Title: N-(11Z-Eicosenoyl) ethanolamine

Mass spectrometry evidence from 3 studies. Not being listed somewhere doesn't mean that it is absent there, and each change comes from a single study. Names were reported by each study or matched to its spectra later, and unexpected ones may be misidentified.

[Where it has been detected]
  cultured cells (Trypanosoma brucei brucei) | 2 studies
  liver (Mus musculus) | 1 study

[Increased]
  MMV689028 (0.5 µM, 5 h) vs DMSO, in cultured bloodstream-form Trypanosoma brucei brucei strain 427 cells: 16x (n=4)